# Sus scrofa Laminin subunit alpha-4 (A0A480WAI5)

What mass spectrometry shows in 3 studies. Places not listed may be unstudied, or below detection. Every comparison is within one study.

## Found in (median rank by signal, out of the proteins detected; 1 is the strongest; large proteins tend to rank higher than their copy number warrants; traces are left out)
* small intestine submucosa | rank 120 of 1300 (1 study)
* artery | rank 180 of 2100 (1 study)
* heart | rank 170 of 1400 (1 study)
* vocal fold | rank 730 of 1600 (1 study)

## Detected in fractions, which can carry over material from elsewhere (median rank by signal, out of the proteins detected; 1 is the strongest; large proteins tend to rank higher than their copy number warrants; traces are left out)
* artery, decellularized extracellular matrix | rank 320 of 2400 (1 study)